Homo sapiens CUL4B (Cullin-4B) (entries 1 to 299 of 899)

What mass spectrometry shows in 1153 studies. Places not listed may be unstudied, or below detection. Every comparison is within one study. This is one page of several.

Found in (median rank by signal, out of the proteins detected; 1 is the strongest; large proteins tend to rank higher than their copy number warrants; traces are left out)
* cultured breast cell line — rank 140 of 6900 (1 study)
* MDA-MB-231-LM2 cells — rank 130 of 5600 (1 study)
* mature monocyte-derived dendritic cells (Homo sapiens with human herpesvirus 2) — rank 110 of 3800 (1 study)
* monocyte-derived mature dendritic cells (Homo sapiens with Human alphaherpesvirus 2) — rank 110 of 3900 (1 study)
* NT2-D1 cells — rank 120 of 4800 (1 study)
* pericytes — rank 150 of 6500 (1 study)
* K029A cells — rank 160 of 6600 (1 study)
* mature monocyte-derived dendritic cells — rank 120 of 3800 (1 study)
* monocyte-derived mature dendritic cells (Homo sapiens with Human alphaherpesvirus 1) — rank 130 of 3900 (1 study)
* mature monocyte-derived dendritic cells (Homo sapiens with human herpesvirus 1) — rank 130 of 3800 (1 study)
* monocyte-derived mature dendritic cells — rank 140 of 3900 (1 study)
* LM2 cells — rank 190 of 7400 (1 study)
* HFFF-TERT fibroblasts (Homo sapiens with Vaccinia virus) — rank 210 of 6900 (2 studies, 210 to 220)
* HFFF-TERT fibroblasts — rank 220 of 6900 (2 studies, 200 to 240)
* mammary epithelial and breast cancer cell lines — rank 180 of 4300 (1 study)
* OCI-Ly1 cells — rank 240 of 7900 (1 study)
* pericytes (Homo sapiens with Human immunodeficiency virus 1 with Severe acute respiratory syndrome coronavirus 2) — rank 220 of 6500 (1 study)
* foreskin fibroblasts — rank 190 of 4900 (2 studies, 150 to 240)
* BT-549 cells — rank 220 of 5900 (4 studies, 140 to 420)
* SGBS preadipocytes — rank 160 of 2600 (1 study)
* fibroblasts (Homo sapiens with Human betaherpesvirus 5) — rank 260 of 6900 (1 study)
* BJ fibroblasts — rank 160 of 2500 (1 study)
* mesangial cells — rank 280 of 6800 (1 study)
* GAMG cells — rank 290 of 7000 (2 studies, 190 to 390)
* pericytes (Homo sapiens with Severe acute respiratory syndrome coronavirus 2) — rank 290 of 6500 (1 study)
* SNU-423 cells — rank 290 of 6600 (1 study)
* GSC456 glioblastoma stem cells — rank 310 of 7000 (1 study)
* mammary xenograft tumor (Homo sapiens with Mus musculus) — rank 330 of 8100 (1 study)
* kidney tubular epithelial cells — rank 360 of 9200 (1 study)
* HFFF-TERT fibroblasts (Homo sapiens with human cytomegalovirus) — rank 300 of 5800 (1 study)
* fibroblasts (Homo sapiens with Murine respirovirus) — rank 360 of 7300 (1 study)
* MUTZ-3 cells — rank 290 of 4200 (1 study)
* 1BR3-hTERT cells — rank 390 of 7400 (1 study)
* testis — rank 360 of 5700 (1 study)
* Panc 10.05 cells — rank 370 of 5500 (1 study)
* A549-hACE2 cells — rank 420 of 6700 (1 study)
* A549-hACE2 cells (Homo sapiens with Severe acute respiratory syndrome coronavirus 2) — rank 420 of 6700 (1 study)
* iPSC-derived neuronal cells — rank 450 of 7600 (1 study)
* HFFF-TERT fibroblasts (Homo sapiens with Human betaherpesvirus 5) — rank 450 of 7000 (2 studies, 340 to 560)
* THP-1 macrophages (Homo sapiens with Vaccinia virus) — rank 480 of 7200 (1 study)
* OECM-1 cells — rank 480 of 6700 (1 study)
* VL-17A cells — rank 460 of 6100 (1 study)
* liver sinusoidal endothelial cells — rank 500 of 6800 (1 study)
* ABC-1 cells — rank 350 of 3300 (1 study)
* pleura — rank 460 of 5500 (1 study)
* fibroblasts (Homo sapiens with human cytomegalovirus) — rank 500 of 6600 (1 study)
* endothelial cells — rank 410 of 4300 (1 study)
* osteosarcoma cells — rank 540 of 7100 (1 study)
* AC16 cells (Homo sapiens with Severe acute respiratory syndrome coronavirus 2) — rank 430 of 4400 (1 study)
* T-ALL cells — rank 460 of 4800 (2 studies, 51 to 870)
* SK-HEP-1 cells — rank 400 of 3600 (1 study)
* Hs 578T cells — rank 500 of 5600 (2 studies, 380 to 630)
* PNT1A cells — rank 490 of 5300 (1 study)
* HaCaT cells (Homo sapiens with Human alphaherpesvirus 1) — rank 520 of 5800 (1 study)
* MEL202 R625G-DEG cells — rank 610 of 7900 (1 study)
* iPSC-derived retinal pigment epithelium — rank 600 of 7600 (1 study)
* PSN1 cells — rank 660 of 8900 (1 study)
* giant cell tumor of bone cells — rank 600 of 7000 (1 study)
* osteoblasts — rank 600 of 7100 (1 study)
* cervical squamous cell carcinoma cells — rank 570 of 6300 (1 study)
* bone marrow mesenchymal stem cells — rank 530 of 5500 (2 studies, 480 to 590)
* KBM-7 cells — rank 630 of 7500 (1 study)
* iPSC-derived neural cells — rank 660 of 8300 (1 study)
* hTERT RPE-1 cells — rank 620 of 7100 (3 studies, 450 to 770)
* HK-2 cells (Homo sapiens with Severe acute respiratory syndrome coronavirus 2) — rank 480 of 4300 (1 study)
* Ewing sarcoma xenograft tumors (Homo sapiens with Mus musculus) — rank 560 of 5600 (1 study)
* KM12L4a cells — rank 560 of 5600 (1 study)
* MCF7 and T47D cells — rank 650 of 7400 (1 study)
* TIG-3 cells — rank 620 of 6700 (1 study)
* SNU-C5 cells (Homo sapiens with Escherichia coli) — rank 740 of 9100 (1 study)
* T2 cells — rank 540 of 4700 (1 study)
* SF188 cells — rank 410 of 2800 (1 study)
* COR-L24 cells — rank 720 of 8500 (1 study)
* embryoid bodies — rank 670 of 7200 (1 study)
* bladder cancer cell lines — rank 550 of 4900 (1 study)
* JJN-3 cells — rank 740 of 8400 (1 study)
* T24 cells — rank 630 of 5700 (3 studies, 500 to 1200)
* SNU-C5 cells — rank 740 of 8000 (1 study)
* HCCLM3 cells — rank 640 of 5800 (1 study)
* HBLAK cells — rank 410 of 2400 (1 study)
* SW1990 cells — rank 700 of 7000 (1 study)
* NCI-H929 cells — rank 770 of 8500 (1 study)
* SEM cells — rank 770 of 8100 (1 study)
* cholangiocytes — rank 740 of 7500 (1 study)
* CHME3 cells — rank 530 of 3800 (1 study)
* lung microvascular endothelial cells — rank 580 of 4600 (1 study)
* TT cells — rank 780 of 8100 (1 study)
* bone marrow stromal stem cells — rank 530 of 3700 (1 study)
* TEX cells — rank 720 of 6800 (1 study)
* LNCaP AI cells — rank 720 of 6700 (1 study)
* C-28/I2 cells — rank 550 of 3800 (1 study)
* NCI-H660 cells — rank 880 of 9500 (1 study)
* urothelial cells — rank 800 of 7500 (1 study)
* MDA-MB-468 cells — rank 730 of 6200 (4 studies, 180 to 1100)
* iPSC-derived astrocytes (Homo sapiens with JC polyomavirus) — rank 810 of 7600 (1 study)
* pancreatic stellate cells — rank 600 of 4200 (1 study)
* SiHa cells (Homo sapiens with Human papillomavirus type 16) — rank 590 of 3900 (1 study)
* Tig120 fibroblasts — rank 560 of 3500 (1 study)
* HFF-1 cells (Homo sapiens with Human betaherpesvirus 5) — rank 680 of 5100 (1 study)
* cultured cancer cells — rank 870 of 8300 (1 study)
* HFFF2 cells — rank 780 of 6700 (1 study)
* Flp-In T-REx 293 cells — rank 890 of 8300 (1 study)
* BJ-5ta cells — rank 780 of 6400 (1 study)
* urothelial cells (Homo sapiens with BK polyomavirus) — rank 850 of 7500 (1 study)
* iPSC-derived cardioids — rank 670 of 4600 (1 study)
* 293T cells (Homo sapiens with Severe acute respiratory syndrome coronavirus 2) — rank 870 of 7600 (1 study)
* astrocytes (Homo sapiens with Severe acute respiratory syndrome coronavirus 2) — rank 740 of 5600 (1 study)
* A549-ACE2 cells — rank 750 of 5700 (3 studies, 750 to 2300)
* glioma stem cells — rank 840 of 7000 (3 studies, 440 to 1400)
* perirhinal cortex — rank 700 of 4900 (1 study)
* NBL-S cells — rank 630 of 3900 (1 study)
* NCI-H1568 cells — rank 850 of 7200 (1 study)
* stem cell-derived cerebral organoids — rank 760 of 5600 (1 study)
* A549 cells (Homo sapiens with Influenza A virus) — rank 860 of 7100 (4 studies, 780 to 1000)
* A549-ACE2 cells (Homo sapiens with Severe acute respiratory syndrome coronavirus 2) — rank 770 of 5700 (3 studies, 710 to 2400)
* tumor pericytes — rank 780 of 5600 (1 study)
* 293T cells — rank 770 of 5400 (2 studies, 660 to 880)
* VM-Cub-1 cells — rank 520 of 2400 (1 study)
* iPS cells — rank 660 of 3800 (4 studies, 540 to 1900)
* JeKo-1 cells — rank 800 of 5500 (1 study)
* astrocytes (Homo sapiens with Human immunodeficiency virus 1 with Severe acute respiratory syndrome coronavirus 2) — rank 810 of 5600 (1 study)
* EA.hy926 cells — rank 970 of 7900 (2 studies, 860 to 1100)
* HEK293T cells — rank 790 of 5200 (47 studies, middle half 570 to 1300)
* placenta barrier model — rank 920 of 7000 (1 study)
* HLE-B3 cells — rank 750 of 4600 (1 study)
* brain microvascular endothelial cells — rank 770 of 4900 (5 studies, 650 to 1500)
* SW480 cells — rank 910 of 6700 (8 studies, middle half 780 to 1000)
* LNCaP cells — rank 860 of 6000 (7 studies, 480 to 1100)
* naive pluripotent stem cells — rank 730 of 4300 (1 study)
* A549 cells (Homo sapiens with Human adenovirus C serotype 5) — rank 830 of 5600 (1 study)
* LX-2 cells — rank 960 of 7300 (2 studies, 770 to 1100)
* A-498 cells — rank 830 of 5300 (2 studies, 380 to 1300)
* U251 cells — rank 840 of 5400 (3 studies, 420 to 2500)
* HFF-1 cells (Homo sapiens with Monkeypox virus) — rank 620 of 3000 (1 study)
* WaGa cells (Homo sapiens with Merkel cell polyomavirus) — rank 730 of 4200 (1 study)
* NCI-H1975 cells — rank 850 of 5500 (2 studies, 830 to 860)
* renal proximal tubular epithelial cells — rank 1000 of 7500 (1 study)
* differentiated neural progenitor cells — rank 890 of 5900 (1 study)
* HPNE cells — rank 820 of 4900 (1 study)
* valve interstitial cells — rank 1000 of 7600 (1 study)
* BT-20 cells — rank 910 of 6000 (2 studies, 340 to 1500)
* BxPC-3 cells — rank 680 of 3300 (3 studies, 680 to 1000)
* NLF cells — rank 710 of 3600 (1 study)
* OV81.2 cells — rank 1000 of 7200 (1 study)
* prostate tumor xenograft — rank 460 of 1500 (1 study)
* renal proximal tubular epithelial cells (Homo sapiens with BK polyomavirus) — rank 1000 of 7500 (1 study)
* aortic endothelial cells — rank 940 of 6100 (2 studies, 400 to 1500)
* astrocytes — rank 760 of 4000 (3 studies, 740 to 1600)
* SW480 and SW620 cells — rank 730 of 3700 (1 study)
* BT-474 cells — rank 920 of 5800 (4 studies, 510 to 2700)
* internal thoracic artery endothelial cells — rank 670 of 3000 (1 study)
* dermal microvascular endothelial cells — rank 1000 of 6700 (2 studies, 270 to 1700)
* LS1034 cells — rank 1100 of 7900 (1 study)
* SW1710 cells — rank 620 of 2500 (1 study)
* NALM-6 cells — rank 1100 of 8100 (1 study)
* nasal mucosa — rank 790 of 4000 (1 study)
* pancreatic neuroendocrine neoplasm — rank 1000 of 7000 (1 study)
* hippocampal graft (Homo sapiens with Mus musculus) — rank 1100 of 7600 (1 study)
* coronary artery endothelial cells — rank 790 of 3900 (4 studies, 580 to 3200)
* UM-UC-3 cells — rank 810 of 4100 (2 studies, 490 to 1100)
* KYSE-270 cells — rank 1200 of 8300 (1 study)
* Hs68 cells — rank 430 of 1200 (1 study)
* Merkel cell carcinoma xenograft tumor (Homo sapiens with Mus musculus) — rank 1300 of 11000 (1 study)
* ARPE-19 cells — rank 1000 of 6600 (2 studies, 410 to 1700)
* placental villi (Homo sapiens with Zika virus) — rank 730 of 3200 (1 study)
* dermal lymphatic endothelial cells — rank 880 of 4600 (1 study)
* WM239A cells — rank 1100 of 7200 (1 study)
* MDA-MB-231 cells — rank 880 of 4500 (35 studies, middle half 580 to 1100)
* LN-229 cells — rank 430 of 1100 (1 study)
* SU.86.86 cells — rank 1200 of 7900 (1 study)
* CD34+ hematopoietic stem/progenitor cells — rank 1100 of 7000 (1 study)
* A549 cells (Homo sapiens with Influenza B virus) — rank 970 of 5300 (1 study)
* MOLT-4 cells — rank 990 of 5600 (2 studies, 760 to 1200)
* trophectoderm-like cells — rank 1300 of 8600 (1 study)
* H4 cells — rank 970 of 5100 (1 study)
* HPAC cells — rank 1100 of 6100 (1 study)
* Huh7 cells (Homo sapiens with Severe acute respiratory syndrome coronavirus 2) — rank 1200 of 7600 (1 study)
* synovial fibroblasts — rank 1100 of 6000 (1 study)
* RPE1 cells — rank 760 of 3000 (5 studies, 410 to 1100)
* naive T cells — rank 1000 of 5400 (1 study)
* white matter — rank 1200 of 6900 (1 study)
* HFF-1 cells — rank 950 of 4700 (4 studies, 580 to 1800)
* lymphoblastoid cells — rank 840 of 3600 (2 studies, 750 to 920)
* Ewing sarcoma cells — rank 1200 of 7300 (1 study)
* DKFZ-BT40 cells — rank 1100 of 5600 (1 study)
* HAP1 cells — rank 1200 of 7000 (11 studies, middle half 910 to 1600)
* LM3 cells — rank 1000 of 5300 (1 study)
* OE19 cells — rank 800 of 3200 (1 study)
* HPAF-II cells — rank 870 of 3800 (2 studies, 630 to 1100)
* N/TERT-1 keratinocytes — rank 1200 of 6900 (1 study)
* A549 cells — rank 1100 of 6200 (27 studies, middle half 750 to 1500)
* memory T cells — rank 1100 of 5500 (1 study)
* cancer-associated fibroblasts — rank 1200 of 6700 (2 studies, 880 to 1500)
* HCC38 cells — rank 450 of 960 (1 study)
* hepatocyte spheroids — rank 820 of 3200 (1 study)
* HUVEC — rank 1100 of 6000 (7 studies, 580 to 1700)
* B cells — rank 970 of 4400 (2 studies, 610 to 1300)
* QH cells — rank 870 of 3500 (1 study)
* hTERT-BJ-5ta fibroblasts — rank 710 of 2300 (1 study)
* pancreatic β-like cell spheroids — rank 720 of 2400 (1 study)
* pancreatic islets — rank 1000 of 4700 (3 studies, 770 to 1600)
* SW620 cells — rank 1200 of 6700 (4 studies, 680 to 2300)
* T-REx-293 cells — rank 1300 of 7100 (2 studies, 810 to 1700)
* HCT116 cells — rank 1100 of 5400 (32 studies, middle half 850 to 1400)
* AC16 cells — rank 1200 of 6500 (2 studies, 1100 to 1400)
* A375 cells — rank 1100 of 5800 (15 studies, middle half 940 to 2300)
* A2780 cells — rank 1300 of 7300 (3 studies, 1300 to 2600)
* MKL-1 cells (Homo sapiens with Merkel cell polyomavirus) — rank 950 of 3900 (1 study)
* PEO1 cells — rank 1200 of 6300 (1 study)
* pancreatic cancer cell lines — rank 900 of 3500 (1 study)
* soleus muscle — rank 1200 of 5800 (1 study)
* A673 cells — rank 1200 of 5900 (2 studies, 460 to 1900)
* MRC-5 cells — rank 910 of 3500 (1 study)
* prostate cancer cells — rank 1300 of 7100 (3 studies, 1100 to 1600)
* HEK293A cells — rank 1000 of 4400 (1 study)
* NCH82 cells — rank 780 of 2600 (1 study)
* HEK293 cells — rank 1200 of 5700 (50 studies, middle half 870 to 1500)
* melanoma — rank 1300 of 7300 (3 studies, 1300 to 2000)
* NB1 cells — rank 1400 of 8300 (2 studies, 660 to 2200)
* RCC4 cells — rank 1200 of 6300 (1 study)
* iPSC-derived cortical neurons — rank 1100 of 5500 (2 studies, 410 to 1900)
* U-87 MG cells — rank 1100 of 5200 (4 studies, 840 to 3300)
* PC-3 cells — rank 1200 of 5800 (10 studies, middle half 810 to 1800)
* glioblastoma cells — rank 1300 of 6800 (4 studies, 650 to 3200)
* MIA PaCa-2 cells — rank 1200 of 5200 (11 studies, middle half 930 to 1700)
* Hs 766T cells — rank 790 of 2400 (2 studies, 760 to 810)
* brain endothelial cells — rank 1500 of 8500 (1 study)
* kidney tubulointerstitium — rank 1300 of 6800 (1 study)
* skin fibroblasts — rank 1000 of 3800 (9 studies, middle half 700 to 1000)
* retinal pigment epithelium — rank 1400 of 7100 (1 study)
* Ramos cells — rank 1200 of 5500 (4 studies, 720 to 2400)
* KM12SM cells — rank 1300 of 6700 (1 study)
* HEK293 Flp-In cells — rank 1500 of 8400 (1 study)
* Hep3B2.1-7 cells — rank 1300 of 6600 (1 study)
* LGG275 astrocytoma cells — rank 1200 of 5300 (1 study)
* lung endothelial cells — rank 1500 of 8500 (1 study)
* RT-112 cells — rank 840 of 2600 (1 study)
* adipocytes — rank 920 of 3000 (1 study)
* Capan-2 cells — rank 820 of 2400 (3 studies, 770 to 830)
* Caco-2 cells (Homo sapiens with Severe acute respiratory syndrome coronavirus 2) — rank 1200 of 5100 (4 studies, 620 to 1400)
* Huh7 cells (Homo sapiens with MERS coronavirus) — rank 1400 of 6900 (1 study)
* Huh7 cells (Homo sapiens with SARS coronavirus) — rank 1400 of 6500 (1 study)
* Mast97 cells — rank 1600 of 8700 (1 study)
* metastatic pancreatic ductal adenocarcinoma tumor — rank 1400 of 7000 (1 study)
* LS180 cells — rank 1800 of 11000 (1 study)
* THP-1 macrophages — rank 1300 of 5500 (7 studies, 460 to 3000)
* proximal tubular epithelial cells — rank 1400 of 6400 (1 study)
* mesenchymal stem cells — rank 1200 of 4800 (4 studies, 930 to 1800)
* HEK293T cells (Homo sapiens with Severe acute respiratory syndrome coronavirus 2) — rank 1200 of 5200 (1 study)
* SK-MEL-28 cells — rank 1800 of 11000 (1 study)
* luminal progenitor cells — rank 1300 of 5800 (1 study)
* HaCaT cells — rank 1200 of 4900 (6 studies, 500 to 1800)
* SW1463 cells — rank 1600 of 8600 (1 study)
* HMy2.C1R cells — rank 1500 of 7700 (1 study)
* cancer cell lines — rank 1400 of 6900 (2 studies, 570 to 2300)
* MFM223 and MDA-MB-231 cells — rank 1400 of 6900 (1 study)
* SK-N-SH cells (Homo sapiens with Severe acute respiratory syndrome coronavirus 2) — rank 1200 of 4600 (1 study)
* U2OS cells — rank 1200 of 5000 (19 studies, middle half 820 to 1600)
* AsPC-1 cells — rank 1100 of 4000 (3 studies, 470 to 2000)
* umbilical vein endothelial cells — rank 1100 of 4100 (6 studies, 530 to 1600)
* prefrontal cortex — rank 1300 of 5100 (2 studies, 970 to 1500)
* synovial membrane — rank 1500 of 7000 (1 study)
* Calu-3 cells — rank 1500 of 7400 (2 studies, 1300 to 1800)
* SUM159PT cells — rank 1300 of 5600 (5 studies, 180 to 2000)
* RC-K8 cells — rank 1600 of 7800 (1 study)
* 22Rv1 cells — rank 1300 of 5600 (6 studies, 780 to 3400)
* KM12C cells — rank 1500 of 6800 (1 study)
* HCA2 fibroblasts — rank 800 of 2000 (1 study)
* endometrial stromal cells — rank 650 of 1300 (1 study)
* tumor — rank 1400 of 6200 (1 study)
* A549 cells (Homo sapiens with Severe acute respiratory syndrome coronavirus 2) — rank 1200 of 4100 (4 studies, 340 to 2000)
* Calu-3 cells (Homo sapiens with Severe acute respiratory syndrome coronavirus 2) — rank 1600 of 7400 (4 studies, 360 to 2200)
* H226 cells — rank 1000 of 3100 (1 study)
* embryonic stem cells — rank 1600 of 7200 (5 studies, 460 to 2100)
* Patu-T cells — rank 970 of 2800 (1 study)
* OVCAR-3 cells — rank 1700 of 8700 (2 studies, 1300 to 2100)
* HFFF2 cells (Homo sapiens with Human betaherpesvirus 5) — rank 1500 of 6800 (1 study)
* GP2d cells — rank 1500 of 6200 (1 study)
* 3D bone model — rank 1100 of 3300 (1 study)
* blood outgrowth endothelial cells — rank 1700 of 8300 (1 study)
* OV231 cells — rank 1600 of 7200 (1 study)
* iPSC-derived astrocytes — rank 1500 of 6800 (4 studies, 1300 to 4000)
* peripheral blood mononuclear cells — rank 1400 of 5900 (5 studies, 600 to 2100)
* hepatic stellate cells — rank 1500 of 6400 (1 study)
* NCI-H838 cells — rank 1100 of 3100 (1 study)
* HSMM-C3 cells — rank 1200 of 4100 (1 study)
* anterior lens capsule — rank 1400 of 5500 (1 study)
* NT2 cells — rank 1500 of 6100 (2 studies, 1200 to 1800)
* DKFZ-BT66 cells — rank 1400 of 5700 (1 study)
* Flp-In 293 cells — rank 1700 of 7700 (1 study)
* pancreatic duct-like organoids — rank 1400 of 5200 (2 studies, 1000 to 1700)
* breast — rank 1500 of 6600 (2 studies, 1200 to 1900)
* iPSC-derived myoblasts — rank 1400 of 5700 (1 study)
* CD4+ CAR-T cells — rank 1400 of 5100 (1 study)
* EBC-1 cells — rank 1600 of 7100 (1 study)
* KMS-34 cells — rank 1300 of 4700 (1 study)
* HFF cells infected with parasites (Toxoplasma gondii with Homo sapiens) — rank 1200 of 4000 (1 study)
* fibroblasts — rank 1600 of 6800 (5 studies, 140 to 2000)
* MDA-MB-435 cells — rank 870 of 2000 (1 study)